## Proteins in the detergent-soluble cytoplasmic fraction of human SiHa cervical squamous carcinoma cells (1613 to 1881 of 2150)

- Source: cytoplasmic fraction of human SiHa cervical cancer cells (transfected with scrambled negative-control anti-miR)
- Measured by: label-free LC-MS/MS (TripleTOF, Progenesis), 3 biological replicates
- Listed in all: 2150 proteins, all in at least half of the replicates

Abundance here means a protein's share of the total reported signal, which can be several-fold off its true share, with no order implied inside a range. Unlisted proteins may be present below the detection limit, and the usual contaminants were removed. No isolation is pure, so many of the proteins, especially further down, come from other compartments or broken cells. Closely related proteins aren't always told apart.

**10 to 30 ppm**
symbol	protein id	name	usual location
ABCF2	Q9UG63	ATP-binding cassette sub-family F member 2	
ABHD11	Q8NFV4	sn-1-specific diacylglycerol lipase ABHD11	mitochondrion
ACAA1	P09110	3-ketoacyl-CoA thiolase, peroxisomal	peroxisome
ACADSB	P45954	Short/branched chain specific acyl-CoA dehydrogenase, mitochondrial	mitochondrion
ACAP2	Q15057	Arf-GAP with coiled-coil, ANK repeat and PH domain-containing protein 2	cell membrane and endosome membrane
ACOX1	Q15067	Peroxisomal acyl-coenzyme A oxidase 1	peroxisome
ACSL3	O95573	Fatty acid CoA ligase Acsl3	mitochondrion and peroxisome
AIFM1	O95831	Apoptosis-inducing factor 1, mitochondrial	mitochondrion and cytoplasm
AKR1B15/AKR1B10	C9JRZ8	Aldo-keto reductase family 1 member B15	mitochondrion and cytoplasm
AP1M1/AP1M2	Q9BXS5	AP-1 complex subunit mu-1	Golgi and cytoplasmic vesicle
AP2S1	P53680	AP-2 complex subunit sigma	cell membrane and membrane
AP3B1	O00203	AP-3 complex subunit beta-1	cytoplasmic vesicle and clathrin-coated vesicle membrane
AP3M1	Q9Y2T2	AP-3 complex subunit mu-1	Golgi and cytoplasmic vesicle membrane
APOL2	Q9BQE5	Apolipoprotein L2	cytoplasm
AQR	O60306	RNA helicase aquarius	nucleus and nucleoplasm
ARFGAP1	Q8N6T3	ADP-ribosylation factor GTPase-activating protein 1	cytoplasm and Golgi
ARHGAP17/GPRC5A	Q68EM7	Rho GTPase-activating protein 17	membrane and cytoplasm
ARL3	P36405	ADP-ribosylation factor-like protein 3	Golgi and cytoplasm
ARL6IP1	Q15041	ADP-ribosylation factor-like protein 6-interacting protein 1	endomembrane system and endoplasmic reticulum
ARMC8	Q8IUR7	Armadillo repeat-containing protein 8	nucleus and cytoplasm
ASNS	P08243	Asparagine synthetase [glutamine-hydrolyzing]	
ATP6V0C	P27449	V-type proton ATPase 16 kDa proteolipid subunit c	cytoplasmic vesicle and clathrin-coated vesicle membrane
ATP6V1D	Q9Y5K8	V-type proton ATPase subunit D	membrane and cytoplasmic vesicle
ATP6V1E1	P36543	V-type proton ATPase subunit E 1	apical cell membrane and cytoplasmic vesicle
ATPAF1	Q5TC12	ATP synthase mitochondrial F1 complex assembly factor 1	mitochondrion
B4GALT1/B4GALT5	P15291	Beta-1,4-galactosyltransferase 1	Golgi and cell membrane
BAZ1A/KCNH1	Q9NRL2	Bromodomain adjacent to zinc finger domain protein 1A	nucleus
BCCIP	Q9P287	BRCA2 and CDKN1A-interacting protein	nucleus and cytoplasm
BROX	Q5VW32	BRO1 domain-containing protein BROX	nucleus
BSDC1	Q9NW68	BSD domain-containing protein 1	
BUD31	P41223	Protein BUD31 homolog	nucleus
BYSL	Q13895	Bystin	cytoplasm and nucleus
BZW2	Q9Y6E2	eIF5-mimic protein 1	cytoplasm
C11orf54	Q9H0W9	Ester hydrolase C11orf54	nucleus and cytoplasm
CAB39	Q9Y376	Calcium-binding protein 39	cytoplasm
CARS2	Q9HA77	Probable cysteine--tRNA ligase, mitochondrial	mitochondrion
CBFB	Q13951	Core-binding factor subunit beta	nucleus
CBR3	O75828	Carbonyl reductase [NADPH] 3	cytoplasm
CBS	P35520	Cystathionine beta-synthase	cytoplasm and nucleus
CCDC88C	Q9P219	Protein Daple	cytoplasm and cell junction
CCDC9	Q9Y3X0	Coiled-coil domain-containing protein 9	
CD55	P08174	Complement decay-accelerating factor	cell membrane and secreted
CDC5L	Q99459	Cell division cycle 5-like protein	nucleus and cytoplasm
CDH13	P55290	Cadherin-13	cell membrane and cytoplasm
CDK4	P11802	Cyclin-dependent kinase 4	cytoplasm and nucleus
CENPE	Q02224	Centromere-associated protein E	chromosome and centromere
CEP170	Q5SW79	Centrosomal protein of 170 kDa	cytoplasm and cytoskeleton
CHD1	O14646	Chromodomain-helicase-DNA-binding protein 1	nucleus and cytoplasm
CHMP2A	O43633	Charged multivesicular body protein 2a	late endosome membrane and nucleus
CLIP2	Q9UDT6	CAP-Gly domain-containing linker protein 2	cytoplasm and cytoskeleton
COL6A1	P12109	Collagen alpha-1(VI) chain	secreted and extracellular space
COPS2	P61201	COP9 signalosome complex subunit 2	cytoplasm and nucleus
COPS5	Q92905	COP9 signalosome complex subunit 5	cytoplasm and cytosol
CPNE8	Q86YQ8	Copine-8	
CPVL	Q9H3G5	Probable serine carboxypeptidase CPVL	
CSK	P41240	Tyrosine-protein kinase CSK	cytoplasm and cell membrane
CSNK1A1	P48729	Casein kinase I isoform alpha	cytoplasm and cytoskeleton
CTBP2	P56545	C-terminal-binding protein 2	nucleus and synapse
CTNNA1	P35221	Catenin alpha-1	cytoplasm and cytoskeleton
CTNNBL1	Q8WYA6	Beta-catenin-like protein 1	nucleus and cytoplasm
CTPS2	Q9NRF8	CTP synthase 2	
CYBA	P13498	Cytochrome b-245 light chain	cell membrane
CYRIB	Q9NUQ9	CYFIP-related Rac1 interactor B	membrane and mitochondrion
DDX27	Q96GQ7	Probable ATP-dependent RNA helicase DDX27	nucleus and nucleolus
DDX39A	O00148	ATP-dependent RNA helicase DDX39A	nucleus and cytoplasm
DEFB131A/DEFB131B	P59861	Beta-defensin 131A	secreted
DGKA	G3V312	Diacylglycerol kinase alpha	
DHCR7	Q9UBM7	7-dehydrocholesterol reductase	endoplasmic reticulum
DHRS11	Q6UWP2	Dehydrogenase/reductase SDR family member 11	secreted
DHX36	Q9H2U1	ATP-dependent DNA/RNA helicase DHX36	nucleus and cytoplasm
DIP2B	Q9P265	Disco-interacting protein 2 homolog B	cell projection and dendrite
DNAJB1	P25685	DnaJ homolog subfamily B member 1	cytoplasm and nucleus
DNAJC21	Q5F1R6	DnaJ homolog subfamily C member 21	cytoplasm and nucleus
DPP9	Q86TI2	Dipeptidyl peptidase 9	cytoplasm and cytosol
DTX3L	Q8TDB6	E3 ubiquitin-protein ligase DTX3L	cytoplasm and nucleus
EHD4	Q9H223	EH domain-containing protein 4	early endosome membrane and recycling endosome membrane
EIF2B4	Q9UI10	Translation initiation factor eIF2B subunit delta	cytoplasm and cytosol
EIF5B	O60841	Eukaryotic translation initiation factor 5B	cytoplasm
ELAC2	Q9BQ52	Zinc phosphodiesterase ELAC protein 2	mitochondrion and nucleus
EMC1	Q8N766	ER membrane protein complex subunit 1	endoplasmic reticulum
EMD	P50402	Emerin	nucleus
ENG	P17813	Endoglin	cell membrane
ERCC6L	Q2NKX8	DNA excision repair protein ERCC-6-like	chromosome and centromere
ERLIN2	O94905	Erlin-2	endoplasmic reticulum
ETFDH	Q16134	Electron transfer flavoprotein-ubiquinone oxidoreductase, mitochondrial	mitochondrion
ETHE1	O95571	Persulfide dioxygenase ETHE1, mitochondrial	cytoplasm and nucleus
EXOC1	Q9NV70	Exocyst complex component 1	midbody and midbody ring
EXOC2	Q96KP1	Exocyst complex component 2	midbody and midbody ring
EXOC8	Q8IYI6	Exocyst complex component 8	cytoplasm and perinuclear region
EXOSC2	Q13868	Exosome complex component RRP4	cytoplasm and nucleus
F8	P00451	Coagulation factor VIII	secreted and extracellular space
FAF2	Q96CS3	FAS-associated factor 2	cytoplasm and lipid droplet
FAHD1	Q6P587	Oxaloacetate tautomerase FAHD1, mitochondrial	mitochondrion and cytoplasm
FAM50A	Q14320	Protein FAM50A	nucleus
FAM91A1	Q658Y4	Protein FAM91A1	Golgi and cytoplasmic vesicle
FLAD1	Q8NFF5	FAD synthase	mitochondrion and cytoplasm
FOXK1	P85037	Forkhead box protein K1	nucleus and cytoplasm
FRMD6-AS1	P0C7T7	Putative uncharacterized protein FRMD6-AS1	
FSIP2	Q5CZC0	Fibrous sheath-interacting protein 2	
FSTL1	Q12841	Follistatin-related protein 1	secreted
GALK1	P51570	Galactokinase	
GALNT2	Q10471	Polypeptide N-acetylgalactosaminyltransferase 2	Golgi and secreted
GEMIN4	P57678	Gem-associated protein 4	cytoplasm and nucleus
GFAP/TRIP4	P14136	Glial fibrillary acidic protein	cytoplasm
GFUS	Q13630	GDP-L-fucose synthase	
GGCT	O75223	Gamma-glutamylcyclotransferase	
GIPC1	O14908	PDZ domain-containing protein GIPC1	cytoplasm and membrane
GNB4	Q9HAV0	Guanine nucleotide-binding protein subunit beta-4	
GNPNAT1	Q96EK6	Glucosamine 6-phosphate N-acetyltransferase	Golgi and endosome membrane
GNS	P15586	N-acetylglucosamine-6-sulfatase	lysosome
GOLGA3	Q08378	Golgin subfamily A member 3	cytoplasm and Golgi
GRHPR	Q9UBQ7	Glyoxylate reductase/hydroxypyruvate reductase	
GRIPAP1	Q4V328	GRIP1-associated protein 1	early endosome membrane and recycling endosome membrane
HBS1L	Q9Y450	HBS1-like protein	cytoplasm
HDGFL3	Q9Y3E1	Hepatoma-derived growth factor-related protein 3	nucleus
HEXIM1	O94992	Protein HEXIM1	nucleus and cytoplasm
HIP1R	O75146	Huntingtin-interacting protein 1-related protein	cytoplasm and perinuclear region
HMBS	P08397	Porphobilinogen deaminase	cytoplasm and cytosol
HNRNPLL	Q8WVV9	Heterogeneous nuclear ribonucleoprotein L-like	
HP1BP3	Q5SSJ5	Heterochromatin protein 1-binding protein 3	nucleus and chromosome
HSPA6	P17066	Heat shock 70 kDa protein 6	
HTRA1	Q92743	Serine protease HTRA1	cell membrane and secreted
IDE	P14735	Insulin-degrading enzyme	cytoplasm and cytosol
IL18	Q14116	Interleukin-18	cytoplasm and cytosol
IMPACT	Q9P2X3	Protein IMPACT	cytoplasm
INA	Q16352	Alpha-internexin	
ITGA5	P08648	Integrin alpha-5	cell membrane and cell junction
KIFBP	Q96EK5	KIF-binding protein	cytoplasm and cytoskeleton
KYAT3	Q6YP21	Kynurenine--oxoglutarate transaminase 3	
LETM1	O95202	Mitochondrial proton/calcium exchanger protein	mitochondrion
LIMCH1	G5EA03	LIM and calponin homology domains-containing protein 1	
LIMS2/LIMS1	Q7Z4I7	LIM and senescent cell antigen-like-containing domain protein 2	nucleus and cell junction
LRRFIP1	Q32MZ4	Leucine-rich repeat flightless-interacting protein 1	nucleus and cytoplasm
LUC7L3	O95232	Luc7-like protein 3	nucleus
MAP2K2	P36507	Dual specificity mitogen-activated protein kinase kinase 2	cytoplasm and membrane
MAP4/GNA11	P27816	Microtubule-associated protein 4	cytoplasm and cytoskeleton
MAPK6	Q16659	Mitogen-activated protein kinase 6	cytoplasm and nucleus
METAP2	P50579	Methionine aminopeptidase 2	cytoplasm
MMS19	Q96T76	MMS19 nucleotide excision repair protein homolog	nucleus and cytoplasm
MOB4	Q9Y3A3	MOB-like protein phocein	cytoplasm and perinuclear region
MOV10	Q9HCE1	Helicase MOV-10	cytoplasm and p-body
MPST	P25325	3-mercaptopyruvate sulfurtransferase	cytoplasm and mitochondrion
MRE11	P49959	Double-strand break repair protein MRE11	nucleus and chromosome
MRPL16	Q9NX20	Large ribosomal subunit protein uL16m	mitochondrion
MRPL22	Q9NWU5	Large ribosomal subunit protein uL22m	mitochondrion
MRPL3	P09001	Large ribosomal subunit protein uL3m	mitochondrion
MRPL39	Q9NYK5	Large ribosomal subunit protein mL39	mitochondrion
MSLN	Q13421	Mesothelin	cell membrane and Golgi
MTDH	Q86UE4	Protein LYRIC	endoplasmic reticulum and nucleus
MTHFD2	P13995	Bifunctional methylenetetrahydrofolate dehydrogenase/cyclohydrolase, mitochondrial	mitochondrion
MYH10	P35580	Myosin-10	cell projection and lamellipodium
MYO1E	Q12965	Unconventional myosin-Ie	cytoplasm and cytoskeleton
MYO3A	Q8NEV4	Myosin-IIIa	cytoplasm and cytoskeleton
NDUFA8	P51970	NADH dehydrogenase [ubiquinone] 1 alpha subcomplex subunit 8	mitochondrion
NDUFS3	O75489	NADH dehydrogenase [ubiquinone] iron-sulfur protein 3, mitochondrial	mitochondrion
NEFH	P12036	Neurofilament heavy polypeptide	cytoplasm and cytoskeleton
NEK7/NEK6	Q8TDX7	Serine/threonine-protein kinase Nek7	nucleus and cytoplasm
NELFCD	Q8IXH7	Negative elongation factor C/D	nucleus
NFASC	O94856	Neurofascin	cell membrane and cell junction
NFS1	Q9Y697	Cysteine desulfurase	mitochondrion and cytoplasm
NIPSNAP2	O75323	Protein NipSnap homolog 2	mitochondrion
NIPSNAP3A	Q9UFN0	Protein NipSnap homolog 3A	cytoplasm and cytosol
NOP56	O00567	Nucleolar protein 56	nucleus and nucleolus
OGT	O15294	UDP-N-acetylglucosamine--peptide N-acetylglucosaminyltransferase 110 kDa subunit	nucleus and cytoplasm
OPTN	Q96CV9	Optineurin	cytoplasm and perinuclear region
ORC2	Q13416	Origin recognition complex subunit 2	nucleus
OXSR1/AGFG1	O95747	Serine/threonine-protein kinase OSR1	cytoplasm
PARN	O95453	Poly(A)-specific ribonuclease PARN	nucleus and cytoplasm
PARP14	Q460N5	Protein mono-ADP-ribosyltransferase PARP14	nucleus and cytoplasm
PBDC1	Q9BVG4	Protein PBDC1	
PDCD10	C9J6F3	Programmed cell death protein 10	
PDCD4	Q53EL6	Programmed cell death protein 4	nucleus and cytoplasm
PDXDC1	Q6P996	Pyridoxal-dependent decarboxylase domain-containing protein 1	
PGRMC2	O15173	Membrane-associated progesterone receptor component 2	membrane and nucleus
PHPT1	Q9NRX4	14 kDa phosphohistidine phosphatase	cytoplasm
PIK3R4	Q99570	Phosphoinositide 3-kinase regulatory subunit 4	late endosome and cytoplasmic vesicle
PITHD1	Q9GZP4	PITH domain-containing protein 1	cytoplasm
PLXNB2	O15031	Plexin-B2	cell membrane
POLR3A	O14802	DNA-directed RNA polymerase III subunit RPC1	nucleus and cytoplasm
PPCS	Q9HAB8	Phosphopantothenate--cysteine ligase	
PPIC	P45877	Peptidyl-prolyl cis-trans isomerase C	cytoplasm
PPIE	Q9UNP9	Peptidyl-prolyl cis-trans isomerase E	nucleus
PPIL4	Q8WUA2	Peptidyl-prolyl cis-trans isomerase-like 4	nucleus
PPP1R10	Q96QC0	Serine/threonine-protein phosphatase 1 regulatory subunit 10	nucleus and chromosome
PPP1R7	Q15435	Protein phosphatase 1 regulatory subunit 7	nucleus
PPP2R5A	Q15172	Serine/threonine-protein phosphatase 2A 56 kDa regulatory subunit alpha isoform	cytoplasm and nucleus
PRKAR2A	P13861	cAMP-dependent protein kinase type II-alpha regulatory subunit	cytoplasm and cell membrane
PRKRA	O75569	Interferon-inducible double-stranded RNA-dependent protein kinase activator A	cytoplasm and perinuclear region
PSG8	Q9UQ74	Pregnancy-specific beta-1-glycoprotein 8	secreted
PSMB9	P28065	Proteasome subunit beta type-9	cytoplasm and nucleus
PWP1	Q13610	Periodic tryptophan protein 1 homolog	nucleus and nucleolus
QNG1	Q5T6V5	Queuosine 5'-phosphate N-glycosylase/hydrolase	
RAB1B/RAB1C	Q9H0U4	Ras-related protein Rab-1B	cytoplasm and membrane
RAB35	Q15286	Ras-related protein Rab-35	cell membrane and membrane
RAB3GAP2	Q9H2M9	Rab3 GTPase-activating protein non-catalytic subunit	cytoplasm and endoplasmic reticulum
RAB5B	P61020	Ras-related protein Rab-5B	cell membrane and early endosome membrane
RAB9A	P51151	Ras-related protein Rab-9A	cell membrane and endoplasmic reticulum
RABL6	Q3YEC7	Rab-like protein 6	cytoplasm and nucleus
RAC1	P63000	Ras-related C3 botulinum toxin substrate 1	cell membrane and melanosome
RAD23A	P54725	UV excision repair protein RAD23 homolog A	nucleus
RANBP2/RGPD8/RGPD5/…	P49792	E3 SUMO-protein ligase RanBP2	nucleus and nuclear pore complex
RBBP5	Q15291	Retinoblastoma-binding protein 5	nucleus
RBBP9	O75884	Serine hydrolase RBBP9	
RBM14	Q96PK6	RNA-binding protein 14	nucleus and nucleolus
RBM25	P49756	RNA-binding protein 25	nucleus and cytoplasm
RFC1	P35251	Replication factor C subunit 1	nucleus
RHEB	Q15382	GTP-binding protein Rheb	endomembrane system and lysosome
RNPS1	H3BPG5	RNA binding protein S1, serine-rich domain, isoform CRA_c	
RO60	P10155	RNA-binding protein RO60	cytoplasm
RTF2	Q9BY42	Replication termination factor 2	chromosome
SAMD9	Q5K651	Sterile alpha motif domain-containing protein 9	cytoplasm
SCYL1	Q96KG9	N-terminal kinase-like protein	cytoplasm and cytoskeleton
SCYL2	Q6P3W7	SCY1-like protein 2	cytoplasmic vesicle and clathrin-coated vesicle
SDCBP	O00560	Syntenin-1	cell junction and focal adhesion
SLC25A10	Q9UBX3	Mitochondrial dicarboxylate carrier	mitochondrion
SLC25A20	O43772	Mitochondrial carnitine/acylcarnitine carrier protein	mitochondrion
SLC25A4	P12235	ADP/ATP translocase 1	mitochondrion and membrane
SLC27A4	Q6P1M0	Long-chain fatty acid transport protein 4	endoplasmic reticulum
SLC30A7	Q8NEW0	Zinc transporter 7	Golgi and cytoplasmic vesicle
SLC4A9	Q96Q91	Anion exchange protein 4	basolateral cell membrane
SMARCA4	A0A2R8Y4P4	Transcription activator BRG1	
SMARCA5	O60264	SWI/SNF-related matrix-associated actin-dependent regulator of chromatin subfamily A member 5	nucleus and chromosome
SMARCE1	Q969G3	SWI/SNF-related matrix-associated actin-dependent regulator of chromatin subfamily E member 1	nucleus
SMC2	O95347	Structural maintenance of chromosomes protein 2	nucleus and cytoplasm
SNX3	O60493	Sorting nexin-3	early endosome and cytoplasmic vesicle
SPAG5	Q96R06	Sperm-associated antigen 5	cytoplasm and cytoskeleton
SPRYD4	Q8WW59	SPRY domain-containing protein 4	
SPTBN1	Q01082	Spectrin beta chain, non-erythrocytic 1	cytoplasm and cytoskeleton
SRRM1	Q8IYB3	Serine/arginine repetitive matrix protein 1	nucleus
STAG2	Q8N3U4	Cohesin subunit SA-2	nucleus and chromosome
STK26/STK24	Q9P289	Serine/threonine-protein kinase 26	cytoplasm and Golgi
STK38	Q15208	Serine/threonine-protein kinase 38	nucleus and cytoplasm
STT3A	P46977	Dolichyl-diphosphooligosaccharide--protein glycosyltransferase subunit STT3A	endoplasmic reticulum
SUGP2	Q8IX01	SURP and G-patch domain-containing protein 2	nucleus
SUMO1	P63165	Small ubiquitin-related modifier 1	nucleus and cytoplasm
SUPT5H	O00267	Transcription elongation factor SPT5	nucleus
TBK1	Q9UHD2	Serine/threonine-protein kinase TBK1	cytoplasm
TCF25	Q9BQ70	Ribosome quality control complex subunit TCF25	nucleus and cytoplasm
THBS1	P07996	Thrombospondin-1	secreted and cell surface
THOC6	Q86W42	THO complex subunit 6	nucleus
THOP1	P52888	Thimet oligopeptidase	cytoplasm
THRAP3	Q9Y2W1	Thyroid hormone receptor-associated protein 3	nucleus and nucleoplasm
TIAL1	Q01085	Nucleolysin TIAR	nucleus and cytoplasm
TIMM44	O43615	Mitochondrial import inner membrane translocase subunit TIM44	mitochondrion
TIPRL	O75663	TIP41-like protein	cytoplasm
TMED9	Q9BVK6	Transmembrane emp24 domain-containing protein 9	endoplasmic reticulum and Golgi
TMEM245	Q9H330	Transmembrane protein 245	membrane
TMEM43	Q9BTV4	Transmembrane protein 43	endoplasmic reticulum and nucleus
TMX3	Q96JJ7	Protein disulfide-isomerase TMX3	endoplasmic reticulum
TNFAIP2	Q03169	Tumor necrosis factor alpha-induced protein 2	
TNIK/MINK1	Q9UKE5	TRAF2 and NCK-interacting protein kinase	nucleus and cytoplasm
TNKS1BP1	Q9C0C2	182 kDa tankyrase-1-binding protein	nucleus and cytoplasm
TOR1A	O14656	Torsin-1A	endoplasmic reticulum and nucleus
TRIM21	P19474	E3 ubiquitin-protein ligase TRIM21	cytoplasm and cytoplasmic vesicle
TRIOBP	Q9H2D6	TRIO and F-actin-binding protein	nucleus and cytoplasm
TUBB2A	Q13885	Tubulin beta-2A chain	cytoplasm and cytoskeleton
TUBB2B	Q9BVA1	Tubulin beta-2B chain	cytoplasm and cytoskeleton
UBE2C	O00762	Ubiquitin-conjugating enzyme E2 C	
UBE2I	P63279	SUMO-conjugating enzyme UBC9	nucleus and cytoplasm
UBXN7	O94888	UBX domain-containing protein 7	nucleus
UCHL3	P15374	Ubiquitin carboxyl-terminal hydrolase isozyme L3	cytoplasm
USP48	Q86UV5	Ubiquitin carboxyl-terminal hydrolase 48	cytoplasm and nucleus
USP8	P40818	Ubiquitin carboxyl-terminal hydrolase 8	cytoplasm and nucleus
WBP11	Q9Y2W2	WW domain-binding protein 11	nucleus and cytoplasm
WDR12	Q9GZL7	Ribosome biogenesis protein WDR12	nucleus and nucleolus
WDR70	Q9NW82	WD repeat-containing protein 70	
YES1/SRC	P07947	Tyrosine-protein kinase Yes	cell membrane and cytoplasm
YTHDC1	Q96MU7	YTH domain-containing protein 1	nucleus
ZC3HC1	Q86WB0	Zinc finger C3HC-type protein 1	nucleus